## mcm-4, DNA replication licensing factor mcm-4 in Caenorhabditis elegans [Q95XQ8]

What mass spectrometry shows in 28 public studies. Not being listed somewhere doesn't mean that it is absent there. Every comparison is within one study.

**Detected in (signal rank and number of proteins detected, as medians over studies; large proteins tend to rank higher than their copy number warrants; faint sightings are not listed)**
embryo  no. 170 of 1900 (1 study)
whole animal  no. 880 of 4700 (4 studies, 770 to 1400)
young adult  no. 950 of 5200 (2 studies, 780 to 1100)
whole organism  no. 1100 of 4100 (6 studies, 980 to 1500)
gravid adult  no. 1200 of 3400 (1 study)
whole body  no. 1400 of 5100 (8 studies, middle half 910 to 1600)
gonad  no. 1100 of 2500 (1 study)
L4 larva  no. 1800 of 6000 (1 study)
larva  no. 1400 of 3300 (1 study)
dauer larva  no. 2000 of 3100 (1 study)

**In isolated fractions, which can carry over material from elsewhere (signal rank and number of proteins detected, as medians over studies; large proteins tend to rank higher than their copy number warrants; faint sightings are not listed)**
whole animal, insoluble fraction  no. 730 of 3900 (1 study)

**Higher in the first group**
adult day 10 vs adult day 5 — single whole adult Caenorhabditis elegans worms — 2.3× (n=10)
day 6 vs day 0, wild type — insoluble protein aggregates from Caenorhabditis elegans — 2.2× (n=3)
added Sip1 vs no added chaperone — insoluble fraction of lysate from non-synchronized hsp-17 deletion Caenorhabditis elegans heated at 37 °C — 3.4× (n=4)
day 5 vs day 1 of adulthood, wild type — whole adult C. elegans worms — 1.6× (n=4)
day 15 vs day 1 of adulthood, wild type — whole adult C. elegans worms — 2.3× (n=4)
200 µg/mL silica nanoparticles vs water mock control — whole 4-day-old adult Caenorhabditis elegans EG1285 unc-47p::GFP GABAergic reporter worms — 1.5× (n=6)
cisplatin (300 ug/ml, 6 h) vs untreated — 1-day-old adult Caenorhabditis elegans wild-type worms — 1.4× (n=4)

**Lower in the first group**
adult day 5 vs adult day 1 — single whole adult Caenorhabditis elegans worms — 1.6× (n=11)
UV-B (60 mJ/cm2, 6 h) vs mock treatment — whole L1 larvae of Caenorhabditis elegans (wild type N2) — 1.7× (n=5)
added Sip1 vs no added chaperone — soluble fraction of lysate from non-synchronized hsp-17 deletion Caenorhabditis elegans heated at 37 °C — 2.1× (n=4)
daf-2(e1370) vs wild type, both at day 15 of adulthood — whole adult C. elegans worms — 1.8× (n=4)
Pseudomonas aeruginosa PA14 infection vs E. coli OP50 in npr-8 mutant worms — whole adult Caenorhabditis elegans npr-8 mutant worms — 2.1× (n=5)

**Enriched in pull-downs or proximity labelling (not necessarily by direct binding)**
SNA-2::GFP pull-down vs control beads, 5-Ph-IAA-AM-treated embryos — anti-GFP pull-downs from embryo extracts of C. elegans expressing SNA-2::GFP and auxin-degron-tagged SNA-3 — 2× (n=3)
GCN-1 pull-down vs N2 control — GFP-Trap pull-downs from Caenorhabditis elegans — 4.1× (n=3)
Sip1 pull-down vs pre-immune serum control, at 20 °C — antiserum co-immunoprecipitations from lysate of mixed-stage Caenorhabditis elegans worms — 4.4× (n=3)
Hsp16.2 pull-down vs pre-immune serum control, at 20 °C — antiserum co-immunoprecipitations from lysate of mixed-stage Caenorhabditis elegans worms — 5.4× (n=3)
Sip1 pull-down vs pre-immune serum control, at 37 °C — antiserum co-immunoprecipitations from lysate of mixed-stage Caenorhabditis elegans worms — 7.6× (n=3)
Hsp16.2 pull-down vs pre-immune serum control, at 37 °C — antiserum co-immunoprecipitations from lysate of mixed-stage Caenorhabditis elegans worms — 8.9× (n=3)

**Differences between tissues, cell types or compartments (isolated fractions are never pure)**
gonad vs intestine, tissue pooled from five worms — Caenorhabditis elegans — 11× higher (n=4)